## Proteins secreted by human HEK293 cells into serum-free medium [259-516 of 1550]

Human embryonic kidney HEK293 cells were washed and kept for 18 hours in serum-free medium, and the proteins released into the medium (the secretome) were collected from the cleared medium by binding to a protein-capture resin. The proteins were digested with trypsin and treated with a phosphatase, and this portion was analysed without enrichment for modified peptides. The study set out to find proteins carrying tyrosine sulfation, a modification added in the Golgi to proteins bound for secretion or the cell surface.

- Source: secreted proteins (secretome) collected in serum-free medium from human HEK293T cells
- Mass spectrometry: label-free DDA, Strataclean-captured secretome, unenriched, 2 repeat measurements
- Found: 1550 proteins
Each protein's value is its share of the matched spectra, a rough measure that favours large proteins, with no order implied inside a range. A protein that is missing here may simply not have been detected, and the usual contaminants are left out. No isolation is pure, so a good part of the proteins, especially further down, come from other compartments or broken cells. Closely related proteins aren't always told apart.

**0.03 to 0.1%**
Alanine--tRNA ligase, cytoplasmic (AARS1) [P49588]: annotated in: cytoplasm and nucleus; Acetyl-CoA acetyltransferase, cytosolic (ACAT2) [Q9BWD1]: annotated in: cytoplasm and cytosol; Actin, alpha cardiac muscle 1 (ACTC1/ACTA1) [P68032]: annotated in: cytoplasm and cytoskeleton; Disintegrin and metalloproteinase domain-containing protein 10 (ADAM10) [O14672]: annotated in: cell membrane and Golgi; Disintegrin and metalloproteinase domain-containing protein 9 (ADAM9) [Q13443]: annotated in: cell membrane and secreted; Adenylosuccinate synthetase isozyme 2 (ADSS2) [P30520]: annotated in: cytoplasm and mitochondrion; Afamin (AFM) [P43652]: annotated in: secreted; Aldo-keto reductase family 1 member B1 (AKR1B1) [P15121]: annotated in: cytoplasm; Annexin A2 (ANXA2) [P07355]: annotated in: secreted and extracellular space; Annexin A6 (ANXA6) [P08133]: annotated in: cytoplasm and melanosome; AP-2 complex subunit beta (AP2B1) [P63010]: annotated in: cell membrane and membrane; Apolipoprotein E (APOE) [P02649]: annotated in: secreted and extracellular space; Rho GDP-dissociation inhibitor 1 (ARHGDIA) [P52565]: annotated in: cytoplasm; Asparagine synthetase [glutamine-hydrolyzing] (ASNS) [P08243]; Attractin (ATRN) [O75882]: annotated in: cell membrane and secreted; N-acetyllactosaminide beta-1,3-N-acetylglucosaminyltransferase 2 (B3GNT2) [Q9NY97]: annotated in: Golgi; Bone morphogenetic protein 1 (BMP1) [P13497]: annotated in: Golgi and secreted; Basigin (BSG) [P35613]: annotated in: melanosome and cell membrane; Biotinidase (BTD) [P43251]: annotated in: secreted and extracellular space; Transcription factor BTF3 (BTF3) [P20290]: annotated in: cytoplasm and nucleus; eIF5-mimic protein 2 (BZW1) [Q7L1Q6]; VWFA and cache domain-containing protein 1 (CACHD1) [Q5VU97]: annotated in: membrane; Calcyclin-binding protein (CACYBP) [Q9HB71]: annotated in: nucleus and cytoplasm; Calcitonin gene-related peptide 2 (CALCB) [P10092]: annotated in: secreted.
Calmodulin-1 (CALM1/CALM2/CALM3) [P0DP23]: annotated in: cytoplasm and cytoskeleton; F-actin-capping protein subunit beta (CAPZB) [P47756]: annotated in: cytoplasm and cytoskeleton; CD63 antigen (CD63) [P08962]: annotated in: cell membrane and lysosome; Hsp90 co-chaperone Cdc37 (CDC37) [Q16543]: annotated in: cytoplasm; Chitinase domain-containing protein 1 (CHID1) [Q9BWS9]: annotated in: secreted and lysosome; Carbohydrate sulfotransferase 11 (CHST11) [Q9NPF2]: annotated in: Golgi; Chloride intracellular channel protein 1 (CLIC1) [O00299]: annotated in: nucleus and cytoplasm; Bis(monoacylglycero)phosphate synthase CLN5 (CLN5) [O75503]: annotated in: lysosome and membrane; Collagen alpha-1(V) chain (COL5A1) [P20908]: annotated in: secreted and extracellular space; Coatomer subunit alpha (COPA) [P53621]: annotated in: cytoplasm and Golgi; Coatomer subunit beta' (COPB2) [P35606]: annotated in: cytoplasm and cytosol; Copine-8 (CPNE8) [Q86YQ8]; Probable serine carboxypeptidase CPVL (CPVL) [Q9H3G5]; Cartilage-associated protein (CRTAP) [O75718]: annotated in: secreted and extracellular space; Citrate synthase, mitochondrial (CS) [O75390]: annotated in: mitochondrion; Pro-cathepsin H (CTSH) [P09668]: annotated in: lysosome; Procathepsin L (CTSL) [P07711]: annotated in: lysosome and apical cell membrane; Protein CutA (CUTA) [O60888]; DNA damage-binding protein 1 (DDB1) [Q16531]: annotated in: cytoplasm and nucleus; Probable ATP-dependent RNA helicase DDX17 (DDX17) [Q92841]: annotated in: nucleus and nucleolus; ATP-dependent RNA helicase DDX3X (DDX3X) [O00571]: annotated in: cell membrane and nucleus; Probable ATP-dependent RNA helicase DDX5 (DDX5) [P17844]: annotated in: nucleus and nucleolus; ATP-dependent RNA helicase A (DHX9) [Q08211]: annotated in: nucleus and nucleoplasm; DnaJ homolog subfamily A member 1 (DNAJA1) [P31689]: annotated in: membrane and cytoplasm.
DnaJ homolog subfamily C member 3 (DNAJC3) [Q13217]: annotated in: endoplasmic reticulum; EGF-like repeat and discoidin I-like domain-containing protein 3 (EDIL3) [O43854]: annotated in: secreted; Elongation factor 1-beta (EEF1B2) [P24534]; Ephrin-A5 (EFNA5) [P52803]: annotated in: cell membrane and membrane; 116 kDa U5 small nuclear ribonucleoprotein component (EFTUD2) [Q15029]: annotated in: nucleus; Eukaryotic translation initiation factor 2 subunit 3 (EIF2S3) [P41091]: annotated in: cytoplasm and cytosol; Eukaryotic translation initiation factor 3 subunit A (EIF3A) [Q14152]: annotated in: cytoplasm; Eukaryotic translation initiation factor 3 subunit B (EIF3B) [P55884]: annotated in: cytoplasm and stress granule; Eukaryotic translation initiation factor 3 subunit I (EIF3I) [Q13347]: annotated in: cytoplasm; Eukaryotic translation initiation factor 3 subunit L (EIF3L) [Q9Y262]: annotated in: cytoplasm; Eukaryotic translation initiation factor 4 gamma 1 (EIF4G1) [Q04637]: annotated in: cytoplasm and nucleus; Eukaryotic translation initiation factor 5A-1 (EIF5A) [P63241]: annotated in: cytoplasm and nucleus; Ectonucleotide pyrophosphatase/phosphodiesterase family member 1 (ENPP1) [P22413]: annotated in: cell membrane and basolateral cell membrane; Ephrin type-A receptor 4 (EPHA4) [P54764]: annotated in: cell membrane and cell projection; Ephrin type-A receptor 7 (EPHA7) [Q15375]: annotated in: cell membrane; Bifunctional glutamate/proline--tRNA ligase (EPRS1) [P07814]: annotated in: cytoplasm and cytosol; Eukaryotic peptide chain release factor subunit 1 (ETF1) [P62495]: annotated in: cytoplasm; Ezrin (EZR) [P15311]: annotated in: apical cell membrane and cell projection; Fibulin-5 (FBLN5) [Q9UBX5]: annotated in: secreted and extracellular space; Extracellular matrix organizing protein FRAS1 (FRAS1) [Q86XX4]: annotated in: cell membrane; Tissue alpha-L-fucosidase (FUCA1) [P04066]: annotated in: lysosome; Plasma alpha-L-fucosidase (FUCA2) [Q9BTY2]: annotated in: secreted; Polypeptide N-acetylgalactosaminyltransferase 1 (GALNT1) [Q10472]: annotated in: Golgi and secreted; Polypeptide N-acetylgalactosaminyltransferase 16 (GALNT16) [Q8N428]: annotated in: Golgi.
Glycine--tRNA ligase (GARS1) [P41250]: annotated in: cytoplasm and cell projection; Growth/differentiation factor 11 (GDF11) [O95390]: annotated in: secreted; Lactoylglutathione lyase (GLO1) [Q04760]; GMP synthase [glutamine-hydrolyzing] (GMPS) [P49915]: annotated in: cytoplasm and cytosol; Guanine nucleotide-binding protein G(I)/G(S)/G(T) subunit beta-2 (GNB2) [P62879]: annotated in: cytoplasm and perinuclear region; Aspartate aminotransferase, mitochondrial (GOT2) [P00505]: annotated in: mitochondrion and cell membrane; Glypican-1 (GPC1) [P35052]: annotated in: cell membrane and endosome; Glypican-3 (GPC3) [P51654]: annotated in: cell membrane; Progranulin (GRN) [P28799]: annotated in: secreted and lysosome; Glutathione S-transferase P (GSTP1) [P09211]: annotated in: cytoplasm and mitochondrion; Histone H2B type 1-K (H2BC12/H2BC5/H2BC4/…) [O60814]: annotated in: nucleus and chromosome; Hyaluronan and proteoglycan link protein 3 (HAPLN3) [Q96S86]: annotated in: secreted and extracellular space; Histone acetyltransferase type B catalytic subunit (HAT1) [O14929]: annotated in: nucleus and mitochondrion; Beta-hexosaminidase subunit beta (HEXB) [P07686]: annotated in: lysosome and cytoplasmic vesicle; HLA class I histocompatibility antigen, C alpha chain (HLA-C) [P10321]: annotated in: cell membrane and endoplasmic reticulum; Hemicentin-1 (HMCN1) [Q96RW7]: annotated in: secreted and extracellular space; High mobility group protein B1 (HMGB1) [P09429]: annotated in: nucleus and chromosome; Heterogeneous nuclear ribonucleoprotein D0 (HNRNPD) [Q14103]: annotated in: nucleus and cytoplasm; Heterogeneous nuclear ribonucleoprotein H3 (HNRNPH3) [P31942]: annotated in: nucleus; Heterogeneous nuclear ribonucleoprotein M (HNRNPM) [P52272]: annotated in: nucleus and nucleolus; Heterogeneous nuclear ribonucleoprotein U (HNRNPU) [Q00839]: annotated in: nucleus and chromosome; Hypoxanthine-guanine phosphoribosyltransferase (HPRT1) [P00492]: annotated in: cytoplasm; 10 kDa heat shock protein, mitochondrial (HSPE1) [P61604]: annotated in: mitochondrion; Isoleucine--tRNA ligase, cytoplasmic (IARS1) [P41252]: annotated in: cytoplasm and cytosol.
Insulin-like growth factor-binding protein 5 (IGFBP5) [P24593]: annotated in: secreted and cytoplasm; Interleukin enhancer-binding factor 3 (ILF3) [Q12906]: annotated in: nucleus and nucleolus; Inosine-5'-monophosphate dehydrogenase 2 (IMPDH2) [P12268]: annotated in: cytoplasm and nucleus; Importin-7 (IPO7) [O95373]: annotated in: cytoplasm and nucleus; Ras GTPase-activating-like protein IQGAP1 (IQGAP1) [P46940]: annotated in: cell membrane and nucleus; Dyslexia-associated protein KIAA0319-like protein (KIAA0319L) [Q8IZA0]: annotated in: cytoplasmic granule membrane and Golgi; Lamin-B1 (LMNB1) [P20700]: annotated in: nucleus; Lysyl oxidase homolog 2 (LOXL2) [Q9Y4K0]: annotated in: secreted and extracellular space; Prolow-density lipoprotein receptor-related protein 1 (LRP1) [Q07954]: annotated in: cell membrane and membrane; Low-density lipoprotein receptor-related protein 2 (LRP2) [P98164]: annotated in: apical cell membrane and endosome lumen; Leukotriene A-4 hydrolase (LTA4H) [P09960]: annotated in: cytoplasm; Latent-transforming growth factor beta-binding protein 1 (LTBP1) [Q14766]: annotated in: secreted and extracellular space; Lumican (LUM) [P51884]: annotated in: secreted and extracellular space; Myristoylated alanine-rich C-kinase substrate (MARCKS) [P29966]: annotated in: cell membrane and cytoplasm; S-adenosylmethionine synthase isoform type-2 (MAT2A) [P31153]; DNA replication licensing factor MCM3 (MCM3) [P25205]: annotated in: nucleus and chromosome; DNA replication licensing factor MCM6 (MCM6) [Q14566]: annotated in: nucleus and chromosome; Midkine (MDK) [P21741]: annotated in: secreted; Meteorin-like protein (METRNL) [Q641Q3]: annotated in: secreted; Microfibrillar-associated protein 2 (MFAP2) [P55001]: annotated in: secreted and extracellular space; Alpha-1,3-mannosyl-glycoprotein 2-beta-N-acetylglucosaminyltransferase (MGAT1) [P26572]: annotated in: Golgi and cytoplasm; Alpha-1,6-mannosyl-glycoprotein 2-beta-N-acetylglucosaminyltransferase (MGAT2) [Q10469]: annotated in: Golgi; Macrophage migration inhibitory factor (MIF) [P14174]: annotated in: secreted and cytoplasm; Moesin (MSN) [P26038]: annotated in: cell membrane and cytoplasm.
Myosin-10 (MYH10) [P35580]: annotated in: cell projection and lamellipodium; Nascent polypeptide-associated complex subunit alpha, muscle-specific form (NACA) [E9PAV3]: annotated in: cytoplasm and nucleus; Alpha-N-acetylglucosaminidase (NAGLU) [P54802]: annotated in: lysosome; Nucleosome assembly protein 1-like 1 (NAP1L1) [P55209]: annotated in: nucleus and melanosome; Nuclear autoantigenic sperm protein (NASP) [P49321]: annotated in: cytoplasm and nucleus; Neural cell adhesion molecule 1 (NCAM1) [P13591]: annotated in: cell membrane and secreted; Neogenin (NEO1) [Q92859]: annotated in: cell membrane; Sialidase-1 (NEU1) [Q99519]: annotated in: lysosome and cell membrane; Non-POU domain-containing octamer-binding protein (NONO) [Q15233]: annotated in: nucleus and nucleolus; Nucleophosmin (NPM1) [P06748]: annotated in: nucleus and nucleolus; Neuronal pentraxin-2 (NPTX2) [P47972]: annotated in: secreted; Neuropilin-1 (NRP1) [O14786]: annotated in: secreted and mitochondrion; Neuropilin-2 (NRP2) [O60462]: annotated in: membrane and secreted; Nucleobindin-2 (NUCB2) [P80303]: annotated in: Golgi and membrane; Protein OS-9 (OS9) [Q13438]: annotated in: endoplasmic reticulum; Prolyl 3-hydroxylase 1 (P3H1) [Q32P28]: annotated in: endoplasmic reticulum and secreted; Polyadenylate-binding protein 1 (PABPC1) [P11940]: annotated in: cytoplasm and stress granule; Parkinson disease protein 7 (PARK7) [Q99497]: annotated in: cell membrane and cytoplasm; Poly(rC)-binding protein 1 (PCBP1) [Q15365]: annotated in: nucleus and cytoplasm; Protocadherin-20 (PCDH20) [Q8N6Y1]: annotated in: cell membrane; Protocadherin-7 (PCDH7) [O60245]: annotated in: cell membrane; Protocadherin-9 (PCDH9) [Q9HC56]: annotated in: cell membrane; Platelet-derived growth factor C (PDGFC) [Q9NRA1]: annotated in: cytoplasm and cytosol; Phosphatidylethanolamine-binding protein 1 (PEBP1) [P30086]: annotated in: cytoplasm.
Phosphoribosylformylglycinamidine synthase (PFAS) [O15067]: annotated in: cytoplasm; 6-phosphogluconate dehydrogenase, decarboxylating (PGD) [P52209]: annotated in: cytoplasm; Membrane-associated progesterone receptor component 1 (PGRMC1) [O00264]: annotated in: microsome membrane and smooth endoplasmic reticulum membrane; Prohibitin 1 (PHB1) [P35232]: annotated in: mitochondrion and nucleus; Prohibitin-2 (PHB2) [Q99623]: annotated in: mitochondrion and cytoplasm; Purine nucleoside phosphorylase (PNP) [P00491]: annotated in: cytoplasm; Periostin (POSTN) [Q15063]: annotated in: Golgi and secreted; Inorganic pyrophosphatase (PPA1) [Q15181]: annotated in: cytoplasm; Peroxiredoxin-4 (PRDX4) [Q13162]: annotated in: cytoplasm and endoplasmic reticulum; Protein arginine N-methyltransferase 1 (PRMT1) [Q99873]: annotated in: nucleus and nucleoplasm; Protein arginine N-methyltransferase 5 (PRMT5) [O14744]: annotated in: cytoplasm and nucleus; Ribose-phosphate pyrophosphokinase 1 (PRPS1) [P60891]; Serine protease 23 (PRSS23) [O95084]: annotated in: secreted; Prosaposin (PSAP) [P07602]: annotated in: lysosome and secreted; Phosphoserine aminotransferase (PSAT1) [Q9Y617]; Proteasome subunit alpha type-1 (PSMA1) [P25786]: annotated in: cytoplasm and nucleus; Proteasome subunit alpha type-3 (PSMA3) [P25788]: annotated in: cytoplasm and nucleus; Proteasome subunit alpha type-4 (PSMA4) [P25789]: annotated in: cytoplasm and nucleus; Proteasome subunit alpha type-5 (PSMA5) [P28066]: annotated in: cytoplasm and nucleus; Proteasome subunit alpha type-7 (PSMA7) [O14818]: annotated in: cytoplasm and nucleus; Proteasome subunit beta type-1 (PSMB1) [P20618]: annotated in: cytoplasm and nucleus; Proteasome subunit beta type-5 (PSMB5) [P28074]: annotated in: cytoplasm and nucleus; 26S proteasome non-ATPase regulatory subunit 11 (PSMD11) [O00231]: annotated in: nucleus and cytoplasm; 26S proteasome non-ATPase regulatory subunit 2 (PSMD2) [Q13200].
Proteasome activator complex subunit 3 (PSME3) [P61289]: annotated in: nucleus and cytoplasm; Receptor-type tyrosine-protein phosphatase S (PTPRS) [Q13332]: annotated in: cell membrane and cell projection; Poly(U)-binding-splicing factor PUF60 (PUF60) [Q9UHX1]: annotated in: nucleus; Sulfhydryl oxidase 2 (QSOX2) [Q6ZRP7]: annotated in: membrane and secreted; Ras-related protein Rab-1A (RAB1A) [P62820]: annotated in: Golgi and endoplasmic reticulum; Ras-related protein Rab-7a (RAB7A) [P51149]: annotated in: cytoplasmic vesicle and phagosome membrane; Ran-specific GTPase-activating protein (RANBP1) [P43487]; Ran GTPase-activating protein 1 (RANGAP1) [P46060]: annotated in: cytoplasm and nucleus; Ras-related protein Rap-1b (RAP1B) [P61224]: annotated in: cell membrane and cytoplasm; Arginine--tRNA ligase, cytoplasmic (RARS1) [P54136]: annotated in: cytoplasm and cytosol; RNA-binding motif protein, X chromosome (RBMX) [P38159]: annotated in: nucleus; Protein RCC2 (RCC2) [Q9P258]: annotated in: nucleus and nucleolus; Large ribosomal subunit protein uL1 (RPL10A) [P62906]: annotated in: cytoplasm; Large ribosomal subunit protein uL11 (RPL12) [P30050]: annotated in: cytoplasm; Large ribosomal subunit protein uL13 (RPL13A) [P40429]: annotated in: cytoplasm; Large ribosomal subunit protein uL14 (RPL23) [P62829]: annotated in: cytoplasm; Large ribosomal subunit protein eL27 (RPL27) [P61353]: annotated in: cytoplasm and cytosol; Large ribosomal subunit protein uL3 (RPL3) [P39023]: annotated in: nucleus and nucleolus; Large ribosomal subunit protein eL30 (RPL30) [P62888]: annotated in: cytoplasm; Large ribosomal subunit protein eL33 (RPL35A) [P18077]: annotated in: cytoplasm; Large ribosomal subunit protein uL4 (RPL4) [P36578]: annotated in: cytoplasm; Large ribosomal subunit protein uL18 (RPL5) [P46777]: annotated in: cytoplasm and nucleus; Large ribosomal subunit protein eL6 (RPL6) [Q02878]: annotated in: cytoplasm and cytosol; Large ribosomal subunit protein uL6 (RPL9) [P32969]: annotated in: cytoplasm.
Large ribosomal subunit protein P1 (RPLP1) [P05386]; Dolichyl-diphosphooligosaccharide--protein glycosyltransferase subunit 1 (RPN1) [P04843]: annotated in: endoplasmic reticulum and melanosome; Small ribosomal subunit protein uS17 (RPS11) [P62280]: annotated in: cytoplasm and nucleus; Small ribosomal subunit protein eS12 (RPS12) [P25398]: annotated in: cytoplasm and nucleus; Small ribosomal subunit protein uS9 (RPS16) [P62249]: annotated in: cytoplasm and nucleus; Small ribosomal subunit protein eS17 (RPS17) [P08708]: annotated in: cytoplasm and nucleus; Small ribosomal subunit protein uS13 (RPS18) [P62269]: annotated in: cytoplasm; Small ribosomal subunit protein eS19 (RPS19) [P39019]: annotated in: cytoplasm and nucleus; Small ribosomal subunit protein uS5 (RPS2) [P15880]: annotated in: cytoplasm and nucleus; Small ribosomal subunit protein uS3 (RPS3) [P23396]: annotated in: cytoplasm and nucleus; Small ribosomal subunit protein eS1 (RPS3A) [P61247]: annotated in: cytoplasm and nucleus; Small ribosomal subunit protein uS7 (RPS5) [P46782]: annotated in: cytoplasm and nucleus; Small ribosomal subunit protein eS6 (RPS6) [P62753]: annotated in: cytoplasm and nucleus; Small ribosomal subunit protein eS7 (RPS7) [P62081]: annotated in: cytoplasm and cytoskeleton; Small ribosomal subunit protein eS8 (RPS8) [P62241]: annotated in: cytoplasm and membrane; Small ribosomal subunit protein uS4 (RPS9) [P46781]: annotated in: cytoplasm and nucleus; Small ribosomal subunit protein uS2 (RPSA) [P08865]: annotated in: cell membrane and cytoplasm; Ribonucleoside-diphosphate reductase large subunit (RRM1) [P23921]: annotated in: cytoplasm; RNA-splicing ligase RtcB homolog (RTCB) [Q9Y3I0]: annotated in: nucleus and cytoplasm; RuvB-like 1 (RUVBL1) [Q9Y265]: annotated in: nucleus and nucleoplasm; RuvB-like 2 (RUVBL2) [Q9Y230]: annotated in: nucleus and nucleoplasm; Serine--tRNA ligase, cytoplasmic (SARS1) [P49591]: annotated in: cytoplasm and nucleus; Retinoid-inducible serine carboxypeptidase (SCPEP1) [Q9HB40]: annotated in: secreted; 45 kDa calcium-binding protein (SDF4) [Q9BRK5]: annotated in: Golgi and cytoplasm.
Semaphorin-3C (SEMA3C) [Q99985]: annotated in: secreted; Semaphorin-3D (SEMA3D) [O95025]: annotated in: secreted; Septin-2 (SEPTIN2) [Q15019]: annotated in: cytoplasm and cytoskeleton; SERPINE1 mRNA-binding protein 1 (SERBP1) [Q8NC51]: annotated in: cytoplasm and nucleus; Plasma protease C1 inhibitor (SERPING1) [P05155]: annotated in: secreted; Serpin H1 (SERPINH1) [P50454]: annotated in: endoplasmic reticulum; Seizure 6-like protein 2 (SEZ6L2) [Q6UXD5]: annotated in: cell membrane and endoplasmic reticulum; Neutral amino acid transporter B(0) (SLC1A5) [Q15758]: annotated in: cell membrane and melanosome; ADP/ATP translocase 2 (SLC25A5) [P05141]: annotated in: mitochondrion and membrane; Staphylococcal nuclease domain-containing protein 1 (SND1) [Q7KZF4]: annotated in: cytoplasm and nucleus; U5 small nuclear ribonucleoprotein 200 kDa helicase (SNRNP200) [O75643]: annotated in: nucleus; Small nuclear ribonucleoprotein Sm D2 (SNRPD2) [P62316]: annotated in: cytoplasm and cytosol; Small nuclear ribonucleoprotein E (SNRPE) [P62304]: annotated in: cytoplasm and cytosol; Testican-3 (SPOCK3) [Q9BQ16]: annotated in: secreted and extracellular space; Spectrin beta chain, non-erythrocytic 1 (SPTBN1) [Q01082]: annotated in: cytoplasm and cytoskeleton; Signal recognition particle 9 kDa protein (SRP9) [P49458]: annotated in: cytoplasm; Lupus La protein (SSB) [P05455]: annotated in: nucleus; Single-stranded DNA-binding protein, mitochondrial (SSBP1) [Q04837]: annotated in: mitochondrion; FACT complex subunit SSRP1 (SSRP1) [Q08945]: annotated in: nucleus and nucleolus; Hsc70-interacting protein (ST13) [P50502]: annotated in: cytoplasm; Serine-threonine kinase receptor-associated protein (STRAP) [Q9Y3F4]: annotated in: cytoplasm and nucleus; FACT complex subunit SPT16 (SUPT16H) [Q9Y5B9]: annotated in: nucleus and chromosome; Sushi domain-containing protein 5 (SUSD5) [O60279]: annotated in: membrane; Transaldolase (TALDO1) [P37837]: annotated in: nucleus and cytoplasm.
Threonine--tRNA ligase 1, cytoplasmic (TARS1) [P26639]: annotated in: cytoplasm; Transforming growth factor beta receptor type 3 (TGFBR3) [Q03167]: annotated in: cell membrane and secreted; Metalloproteinase inhibitor 3 (TIMP3) [P35625]: annotated in: secreted and extracellular space; Tenascin (TNC) [P24821]: annotated in: secreted and extracellular space; Transportin-1 (TNPO1) [Q92973]: annotated in: cytoplasm and nucleus; Tropomyosin alpha-3 chain (TPM3) [P06753]: annotated in: cytoplasm and cytoskeleton; Translationally-controlled tumor protein (TPT1) [P13693]: annotated in: cytoplasm; Transcription intermediary factor 1-beta (TRIM28) [Q13263]: annotated in: nucleus; Tetraspanin-6 (TSPAN6) [O43657]: annotated in: membrane; Thioredoxin (TXN) [P10599]: annotated in: nucleus and cytoplasm; Splicing factor U2AF 65 kDa subunit (U2AF2) [P26368]: annotated in: nucleus; SUMO-activating enzyme subunit 2 (UBA2) [Q9UBT2]: annotated in: cytoplasm and nucleus; UDP-glucuronic acid decarboxylase 1 (UXS1) [Q8NBZ7]: annotated in: Golgi; Vinculin (VCL) [P18206]: annotated in: cell membrane and cell junction; Vacuolar protein sorting-associated protein 35 (VPS35) [Q96QK1]: annotated in: cytoplasm and membrane; 14-3-3 protein beta/alpha (YWHAB) [P31946]: annotated in: cytoplasm and melanosome; 14-3-3 protein gamma (YWHAG) [P61981]: annotated in: cytoplasm and cytosol; 14-3-3 protein eta (YWHAH) [Q04917].